**Deoxycytidine**

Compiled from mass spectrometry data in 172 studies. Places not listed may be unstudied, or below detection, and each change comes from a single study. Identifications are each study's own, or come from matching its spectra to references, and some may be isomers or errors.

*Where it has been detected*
• blood serum (Mus musculus); 16 studies
• blood plasma (Mus musculus); 11 studies
• liver (Mus musculus); 9 studies
• feces (Homo sapiens); 8 studies
• heart (Mus musculus); 8 studies
• K562 cells (Homo sapiens); 6 studies
• cecal contents (Mus musculus); 6 studies
• urine (Homo sapiens); 5 studies
• cerebrospinal fluid (Mus musculus); 5 studies
• feces (Mus musculus); 4 studies
• gastrocnemius muscle (Mus musculus); 4 studies
• hippocampus (Rattus norvegicus); 4 studies
• left ventricle (Homo sapiens); 3 studies
• kidney (Mus musculus); 3 studies
• spleen (Mus musculus); 3 studies
• L1 larva (Caenorhabditis elegans); 2 studies
• blood serum (Homo sapiens); 2 studies
• right ventricle (Homo sapiens); 2 studies
• HEK293 cells (Homo sapiens); 2 studies
• CD8+ T cells (Mus musculus); 2 studies
• brain (Mus musculus); 2 studies
• colon contents (Mus musculus); 2 studies
• hypothalamus (Rattus norvegicus); 2 studies
• liver (Rattus norvegicus); 2 studies
• right ventricle (Rattus norvegicus); 2 studies
• blood plasma (Rattus norvegicus); 2 studies
• feces (microbial community with Homo sapiens); 2 studies
• eggs (Aedes albopictus); 1 study
• blood serum (Canis lupus familiaris); 1 study
• MDCK cells (Canis lupus familiaris); 1 study
• milk (Capra hircus); 1 study
• embryo (Danio rerio); 1 study
• larva (Danio rerio); 1 study
• cultured cells (Eggerthella lenta); 1 study
• fruit (Eriobotrya japonica); 1 study
• cultured cells (Escherichia coli); 1 study
• cultured cells (Fusobacterium nucleatum); 1 study
• pancreas (Homo sapiens); 1 study
• keratinocytes (Homo sapiens); 1 study
• melanoma cells (Homo sapiens); 1 study
• fibroblasts (Homo sapiens); 1 study
• pluripotent stem cells (Homo sapiens); 1 study
• jejunum lumen (Homo sapiens); 1 study
• xenograft tumor (Homo sapiens with Mus musculus); 1 study
• HK-2 cells (Homo sapiens); 1 study
• 786-O cells (Homo sapiens); 1 study
• 786-M1A cells (Homo sapiens); 1 study
• 786-M2A cells (Homo sapiens); 1 study
• thyroid (Homo sapiens); 1 study
• ovarian cancer cells (Homo sapiens); 1 study
• multiple myeloma cells (Homo sapiens); 1 study
• colorectal cancer cells (Homo sapiens); 1 study
• cerebrospinal fluid (Homo sapiens); 1 study
• glioblastoma cells (Homo sapiens); 1 study
• pulmonary artery smooth muscle cells (Homo sapiens); 1 study
• lymphoblastoid cells (Homo sapiens); 1 study
• lung tumor (Homo sapiens); 1 study
• T cells (Homo sapiens); 1 study
• CAR-T cells (Homo sapiens); 1 study
• IMR-90 cells (Homo sapiens); 1 study
• clear cell renal cell carcinoma (Homo sapiens); 1 study
• kidney (Homo sapiens); 1 study
• right atrium (Homo sapiens); 1 study
• lymphoblastoid cell lines (Homo sapiens); 1 study
• neural progenitor cells (Homo sapiens); 1 study
• 143B cells (Homo sapiens); 1 study
• 143B cells (Homo sapiens with Saccharomyces cerevisiae); 1 study
• gut (Mus musculus); 1 study
• bone marrow (Mus musculus); 1 study
• induced pluripotent stem cells (Mus musculus); 1 study
• embryonic stem cells (Mus musculus); 1 study
• feces (Mus musculus with Bacteroides acidifaciens); 1 study
• feces (Mus musculus with Clostridia); 1 study
• glioblastoma neurospheres (Mus musculus); 1 study
• cecal contents (Mus musculus with Clostridioides difficile); 1 study
• tumor interstitial fluid (Mus musculus); 1 study
• lung (Mus musculus); 1 study
• small intestine contents (Mus musculus); 1 study
• cecal contents (Mus musculus with Bacteroides thetaiotaomicron with Collinsella aerofaciens with Eubacterium rectale with Parabacteroides distasonis with Edwardsiella tarda); 1 study
• cecal contents (Mus musculus with Bacteroides thetaiotaomicron with Collinsella aerofaciens with Eubacterium rectale with Parabacteroides distasonis with Edwardsiella tarda with Clostridium sporogenes); 1 study
• cecal contents (Mus musculus with Bacteroides thetaiotaomicron); 1 study
• cecal contents (Mus musculus with Clostridium sporogenes); 1 study
• cecal contents (Mus musculus with Anaerostipes sp.); 1 study
• cecal contents (Mus musculus with Citrobacter portucalensis); 1 study
• feces (Mus musculus with Bacteroides thetaiotaomicron with Collinsella aerofaciens with Eubacterium rectale with Parabacteroides distasonis with Edwardsiella tarda); 1 study
• feces (Mus musculus with Bacteroides thetaiotaomicron with Collinsella aerofaciens with Eubacterium rectale with Parabacteroides distasonis with Edwardsiella tarda with Clostridium sporogenes); 1 study
• feces (Mus musculus with Bacteroides thetaiotaomicron); 1 study
• feces (Mus musculus with Clostridium sporogenes); 1 study
• feces (Mus musculus with Anaerostipes sp.); 1 study
• feces (Mus musculus with Citrobacter portucalensis); 1 study
• urine (Mus musculus with Citrobacter portucalensis); 1 study
• blood serum (Mus musculus with Bacteroides thetaiotaomicron with Collinsella aerofaciens with Eubacterium rectale with Parabacteroides distasonis with Edwardsiella tarda); 1 study
• blood serum (Mus musculus with Anaerostipes sp.); 1 study
• blood serum (Mus musculus with Citrobacter portucalensis); 1 study
• tumor-infiltrating neutrophils (Mus musculus); 1 study
• cecum (Mus musculus); 1 study
• intestinal epithelial cells (Mus musculus); 1 study
• Fh1fl/fl cells (Mus musculus); 1 study
• Fh1-/- cells (Mus musculus); 1 study
• mesenchymal stem cells (Mus musculus); 1 study
• hypothalamus neurons (Mus musculus); 1 study
• lung airways (Mus musculus); 1 study
• urine (Mus musculus); 1 study
• choroid plexus (Mus musculus); 1 study
• cultured kidney cells (Mus musculus); 1 study
• MEL cells (Mus musculus); 1 study
• small intestine (Mus musculus); 1 study
• embryonic liver (Mus musculus); 1 study
• embryonic cerebrospinal fluid (Mus musculus); 1 study
• frontal cortex (Mus musculus); 1 study
• quadriceps muscle (Mus musculus); 1 study
• tongue (Mus musculus); 1 study
• proximal small intestine contents (Mus musculus); 1 study
• mid small intestine contents (Mus musculus); 1 study
• distal small intestine contents (Mus musculus); 1 study
• white adipose tissue (Mus musculus); 1 study
• amygdala (Mus musculus); 1 study
• bronchoalveolar lavage fluid (Mus musculus); 1 study
• cerebral cortex (Mus musculus); 1 study
• extensor digitorum longus muscle (Mus musculus); 1 study
• soleus muscle (Mus musculus); 1 study
• lung tumor-derived cell lines (Mus musculus); 1 study
• 3T3-L1 cells (Mus musculus); 1 study
• CD4+ T cells (Mus musculus); 1 study
• astrocytes (Mus musculus); 1 study
• portal vein plasma (Mus musculus); 1 study
• small cell lung cancer cells (Mus musculus); 1 study
• T cells (Mus musculus); 1 study
• rumen fluid (Ovis aries); 1 study
• blood serum (Rattus norvegicus); 1 study
• brain (Rattus norvegicus); 1 study
• amniotic fluid (Rattus norvegicus); 1 study
• cortex (Rattus norvegicus); 1 study
• gastrocnemius muscle (Rattus norvegicus); 1 study
• skeletal muscle (vastus lateralis) (Rattus norvegicus); 1 study
• heart (Rattus norvegicus); 1 study
• kidney (Rattus norvegicus); 1 study
• adrenal gland (Rattus norvegicus); 1 study
• colon (Rattus norvegicus); 1 study
• spleen (Rattus norvegicus); 1 study
• ovary (Rattus norvegicus); 1 study
• lung (Rattus norvegicus); 1 study
• small intestine (Rattus norvegicus); 1 study
• brown adipose tissue (Rattus norvegicus); 1 study
• white adipose tissue (Rattus norvegicus); 1 study
• vena cava (Rattus norvegicus); 1 study
• cerebrospinal fluid (Rattus norvegicus); 1 study
• cultured cells (Toxoplasma gondii); 1 study
• flag leaf (Triticum aestivum); 1 study
• cultured cells (Veillonella parvula); 1 study
• whole tadpole (Xenopus tropicalis); 1 study
• small intestine contents (microbial community with Mus musculus); 1 study
• stromatolite mat (microbial community); 1 study

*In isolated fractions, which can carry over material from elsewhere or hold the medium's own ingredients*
• culture medium (Mus musculus); 2 studies
• cultured cells, culture medium (Acutalibacter muris); 1 study
• cultured cells, culture medium (Akkermansia muciniphila); 1 study
• cultured cells, culture medium (Bacteroides caecimuris); 1 study
• cultured cells, culture medium (Bifidobacterium animalis); 1 study
• cultured cells, culture medium (Blautia coccoides); 1 study
• cultured cells, culture medium (Clostridium innocuum); 1 study
• cultured cells, culture medium (Enterocloster clostridioformis); 1 study
• cultured cells, culture medium (Enterococcus faecalis); 1 study
• cultured cells, culture medium (Flavonifractor plautii); 1 study
• CAR-T cells, culture medium (Homo sapiens); 1 study
• erythrocyte culture medium, culture medium (Homo sapiens with Babesia divergens); 1 study
• cultured cells, culture medium (Limosilactobacillus reuteri); 1 study
• cultured cells, culture medium (Muribaculum intestinale); 1 study
• mesenchymal stem cells, cytosol (Mus musculus); 1 study
• mesenchymal stem cells, mitochondria (Mus musculus); 1 study
• cultured cells, culture medium (Turicimonas muris); 1 study
• cultured cells, culture medium (Veillonella parvula); 1 study
• reactor water, culture medium (microbial community); 1 study

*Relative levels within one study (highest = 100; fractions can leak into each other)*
• Mus musculus: olfactory bulb 100, cerebral cortex 41, hippocampus 40, basal ganglia 26, down to pons 8

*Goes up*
• antimycin and myxothiazol (24 h) vs ethanol vehicle, in wild-type cells [human 143B osteosarcoma cells]: 1.7× (n=3)
• antimycin and myxothiazol (24 h) vs ethanol vehicle, in ScURA-expressing cells [human 143B osteosarcoma cells]: 1.6× (n=3)
• MDI differentiation day 2 vs undifferentiated [mouse 3T3-L1 cells]: 1.6× (n=3)
• IL-1α plus S3QEL1.2 vs IL-1α alone [primary astrocytes cultured from cortex and hippocampus of postnatal wild-type mice]: 1.6× (n=4)
• high-fat diet with placebo vs chow diet [plasma of 129S6/SvEvTac mice from Taconic Farms]: 2× (n=4)
• bleomycin (1 week) vs saline [bronchoalveolar lavage fluid of adult male C57BL/6 mice]: 2.5× (n=6)
• bleomycin (2 weeks) vs saline [bronchoalveolar lavage fluid of adult male C57BL/6 mice]: 1.6× (n=6)
• bleomycin (4 weeks) vs saline [bronchoalveolar lavage fluid of adult male C57BL/6 mice]: 1.7× (n=6)
• streptomycin treatment vs untreated [cecal contents of adult C57BL/6 mice]: 18× (n=4)
• high-fat diet (placebo water) vs chow diet [cecal contents of 129S1/SvImJ mice]: 2.6× (n=4)
• high-fat diet (placebo water) vs chow diet [cecal contents of 129S6/SvEvTac mice]: 4.2× (n=4)
• vancomycin vs placebo, both on high-fat diet [cecal contents of 129S1/SvImJ mice]: 3.1× (n=4)
• vancomycin vs placebo, both on high-fat diet [cecal contents of C57BL/6J mice]: 6.6× (n=4)
• SPF microbiota colonization vs germ-free [cecum content of 12-week-old mice]: 1.7× (n=7)
• 129S6 vs C57BL/6J [cecal contents of male 129S6 mice fed a high-fat diet vs cecal contents of male C57BL/6J mice fed a high-fat diet]: 2.8× (n=6)
• fiber-rich vs fiber-free diet, both colonized with 14SM [cecal contents of BALB/c mice colonized with a 14-member synthetic human gut microbiota]: 2.9× (n=4)
• IACS-010759 (100 nM, 24 h) vs DMSO control [human colorectal cancer cell lines Colo205 and LIM1215 (pooled)]: 5.4× (n=6)
• lactate plus nitrate vs lactate alone [Veillonella parvula cells grown anaerobically in SK medium]: 4.8× (n=3)
• lactate plus nitrate vs nitrate alone [Veillonella parvula cells grown anaerobically in SK medium]: quantified only in Lactate + nitrate (n=3)
• DSM 2243 culture vs uninoculated medium, both with 10 mM acetate at 50 h [culture supernatant of Eggerthella lenta in defined EDM1 medium]: 13× (n=3)
• AB8n2 culture vs uninoculated medium, both with 10 mM acetate at 50 h [culture supernatant of Eggerthella lenta in defined EDM1 medium]: 20× (n=3)
• Valencia culture vs uninoculated medium, both with 10 mM acetate at 50 h [culture supernatant of Eggerthella lenta in defined EDM1 medium]: 9× (n=3)
• 10 mM acetate vs 0 mM acetate in DSM 2243 cultures at 50 h [culture supernatant of Eggerthella lenta in defined EDM1 medium]: 7.9× (n=3); this study has 2 more such comparisons
• 48 h vs 6 h of growth in BHI-R medium [anaerobic liquid cultures of Eggerthella lenta (cells and medium)]: 1.7× (n=3)
• 48 h vs 6 h of growth in CHG-R medium [anaerobic liquid cultures of Eggerthella lenta (cells and medium)]: 2.3× (n=3)
• 48 h vs 6 h of growth in Gifu-R medium [anaerobic liquid cultures of Eggerthella lenta (cells and medium)]: 1.9× (n=3)
• 48 h vs 6 h of growth in Mega-R medium [anaerobic liquid cultures of Eggerthella lenta (cells and medium)]: 2.5× (n=3); this study has 3 more such comparisons
• Babesia divergens infection vs uninfected [culture supernatant of human A+ erythrocyte cultures]: quantified only in Infected medium (n=5)
• week 4 vs week 1 after diagnosis [stool of people with primary Clostridioides difficile infection]: 3.3× (n=36)
• age 2 months vs birth [feces of infants and young children]: 3.3× (n=40)
• age 6 months vs birth [feces of infants and young children]: 2× (n=40)
• age 24 months vs birth [feces of infants and young children]: 3.3× (n=40)
• high temperature vs control temperature, 10 days [flag leaves of stay-green bread wheat genotype]: 3.4× (n=6)
• 48 h fasting vs control [gastrocnemius muscle of 4-month-old male C57BL/6J mice]: 2.1× (n=4)
• Lewis lung carcinoma tumor-bearing vs control [gastrocnemius muscle of 4-month-old male C57BL/6J mice]: 1.6× (n=4)
• anoxia (0.1% O2) vs normoxia (21% O2) [human HCT-116 colorectal cancer cells, aqueous-phase metabolite extract]: 2.2× (n=10)
• anoxia (0.1% O2) vs hypoxia (2% O2) [human HCT-116 colorectal cancer cells, aqueous-phase metabolite extract]: 1.5× (n=10)
• LPS (1 mg/kg, 18 h) vs sham control [hearts of aged (24-month-old) male C57BL/6J mice]: 1.9× (n=5)
• LPS (3 mg/kg, 18 h) vs sham control [hearts of young adult (10-week-old) male C57BL/6J mice]: 2.5× (n=6)
• SLU-PP-915 vs vehicle, both after transverse aortic constriction [heart tissue of mice]: 1.7× (n=5)
• Dars2 knockout vs control, both Dars2 fl/fl mice given tamoxifen [intestinal epithelial cells from the proximal small intestine of adult Dars2 fl/fl mice]: 7.2× (n=8)
• prenatal rapamycin vs vehicle in Tsc1 knockout [kidneys of newborn (P0) mice]: 1.5× (n=5)
• warm ischaemia (10-60 min) after resection vs intraoperative in vivo sampling [human adjacent normal kidney tissue from patients with clear cell renal cell carcinoma]: 3.7× (n=5)
• chronic 5% CCl4 vs olive oil control [liver of mice]: 1.9× (n=6)
• chronic 10% CCl4 vs olive oil control [liver of mice]: 2× (n=6)
• acute 1% CCl4 vs olive oil control [liver of mice]: 1.8× (n=6)
• acute 5% CCl4 vs olive oil control [liver of mice]: 2.3× (n=6)
• 4T1 breast cancer (14 days) vs sham, in wild type [liver of adult female BALB/c mice]: 14× (n=5)
• 4T1 breast cancer (14 days) vs sham, in Nnmt knockout [liver of adult female BALB/c mice]: 17× (n=5)
• house dust mite sensitization vs saline, filtered air [microdissected lung airways of adult female BALB/c mice]: 2.3× (n=8)
• Exoc5 knockdown vs control [canine MDCK kidney cells]: 2.1× (n=6)
• amoxicillin vs vehicle [luminal contents of the mid small intestine of C57BL/6 mice]: 2.6× (n=6)
• branched chain alpha-ketoacids (8 h) vs control [primary human pulmonary artery smooth muscle cells]: 1.6× (n=6)

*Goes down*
• MDI differentiation day 8 vs undifferentiated [mouse 3T3-L1 cells]: 2.3× (n=3)
• HCT-116 xenograft (vehicle) vs healthy mice [serum of male mice]: 11× (n=5)
• STZ plus high-fat diet (STAM) vs control at 7 weeks of age [serum of male C57BL/6 STAM-model mice at 7 weeks of age]: 2.2× (n=5)
• Th17 conditions vs no added cytokines, wild type [in vitro differentiated CD4+ T cells from wild-type C57BL/6 mice]: 2.6× (n=3)
• G6pd knockout vs G6pd control [activated splenic naive CD8+ T cells from male C57BL/6J mice, cultured with anti-CD3, anti-CD28 and IL-2 for 24 h]: 3.9× (n=3)
• metronidazole vs placebo, both on high-fat diet [cecal contents of 129S1/SvImJ mice]: 15× (n=4)
• metronidazole vs placebo, both on high-fat diet [cecal contents of C57BL/6J mice]: 4.1× (n=4)
• 30 h after C. difficile challenge vs before challenge [cecal content of cefoperazone-treated adult C57BL/6 mice]: 5.2× (n=7)
• Clostridium sporogenes mono-colonization vs germ-free [cecal contents of adult male Swiss Webster mice]: 1.5× (n=4)
• five-member bacterial community vs germ-free [cecal contents of adult male Swiss Webster mice]: 2.6× (n=9)
• conventional microbiota vs germ-free [cecal contents of adult male Swiss Webster mice]: 3.3× (n=3)
• simplified microbiota colonization vs germ-free [cecum content of 12-week-old mice]: 2.3× (n=8)
• amoxicillin vs vehicle [luminal contents of the cecum of C57BL/6 mice]: 5.8× (n=6)
• fiber-rich vs fiber-free diet, both germ-free [cecal contents of germ-free BALB/c mice]: 1.6× (n=4)
• 14SM colonization vs germ-free, both on fiber-free diet [cecal contents of BALB/c mice colonized with a 14-member synthetic human gut microbiota vs cecal contents of germ-free BALB/c mice]: 52× (n=4)
• 14SM colonization vs germ-free, both on fiber-rich diet [cecal contents of BALB/c mice colonized with a 14-member synthetic human gut microbiota vs cecal contents of germ-free BALB/c mice]: 11× (n=4)
• high-fat high-sucrose (western) diet vs chow diet [cecum of male C57BL/6J mice]: 2.8× (n=3)
• 59 weeks vs 16 weeks old [cerebellum of male and female C57BL/6NCrl mice]: 2.5× (n=16)
• embryonic (E14.5) CSF vs adult female CSF, both fresh [fresh cerebrospinal fluid of CD-1 mice vs fresh cerebrospinal fluid of adult CD-1 mice]: 2.1× (n=4)
• embryonic (E14.5) CSF vs adult female CSF, both frozen [frozen cerebrospinal fluid of CD-1 mice vs frozen cerebrospinal fluid of adult CD-1 mice]: 1.8× (n=4)
• amoxicillin vs vehicle [luminal contents of the colon of C57BL/6 mice]: 3× (n=5)
• Clostridium innocuum culture vs uninoculated medium [culture supernatant of Clostridium innocuum grown anaerobically in modified BHI broth vs uninoculated modified BHI broth processed like culture supernatants]: 1.6× (n=4)
• Flavonifractor plautii culture vs uninoculated medium [culture supernatant of Flavonifractor plautii grown anaerobically in modified BHI broth vs uninoculated modified BHI broth processed like culture supernatants]: 1.6× (n=4)
• PolG D256A mutant vs wild-type PolG tumor-derived cell lines [culture medium conditioned by mouse non-small-cell lung cancer tumor-derived cell lines]: 3.2× (n=4)
• spent medium after 24 h with cells vs unspent medium, in TIFM [Tumor Interstitial Fluid Medium (TIFM) for culturing mouse pancreatic ductal adenocarcinoma cells]: 2× (n=6)
• Bacteroides acidifaciens colonization vs germ-free [feces of germ-free C57BL/6 mice]: 19× (n=4)
• Clostridia consortium colonization vs germ-free [feces of germ-free C57BL/6 mice]: 16× (n=4)
• Escherichia coli colonization vs germ-free [feces of germ-free C57BL/6 mice]: 66× (n=3)
• exclusive enteral nutrition diet vs omnivore diet [stool of healthy adult volunteers]: 2.3× (n=10)
• conventional microbiota vs germ-free [feces of adult male Swiss Webster mice]: 4.7× (n=3)
• Clostridium sporogenes mono-colonization vs germ-free [feces of adult male Swiss Webster mice]: 1.7× (n=4)
• Citrobacter portucalensis mono-colonization vs germ-free [feces of adult male Swiss Webster mice]: 2.7× (n=8)
• six-member bacterial community vs germ-free [feces of adult male Swiss Webster mice]: 4× (n=3)
• Bacteroides thetaiotaomicron mono-colonization vs germ-free [feces of adult male Swiss Webster mice]: 5.9× (n=4)
• oral contraceptives vs saline [hippocampus of adult female Sprague-Dawley rats]: 2.3× (n=7)
• nicotine plus oral contraceptives vs nicotine alone [hippocampus of adult female Sprague-Dawley rats]: 2× (n=8)
• human IMPDH2 S160del overexpression vs uninjected [whole stage 41 Xenopus tropicalis tadpoles]: 1.7× (n=5)
• human IMPDH2 S160del vs wild-type human IMPDH2 overexpression [whole stage 41 Xenopus tropicalis tadpoles]: 1.9× (n=5)

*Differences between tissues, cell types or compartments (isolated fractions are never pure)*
• cerebellum vs cerebral cortex, both 16 weeks old [Mus musculus]: 1.5× lower (n=16)
• kidney vs liver [Mus musculus]: 4.7× lower (n=3)
• olfactory bulb vs cerebral cortex [brain regions of 92-week-old wild-type C57BL/6N mice]: 2.5× higher (n=15)
• portal vein vs cardiac plasma, C57BL/6J mice [Mus musculus]: 1.6× lower (n=6)
• portal vein vs cardiac plasma, 129S1 mice [Mus musculus]: 1.6× lower (n=6)
• portal vein vs cardiac plasma, 129S6 mice [Mus musculus]: 1.7× lower (n=6)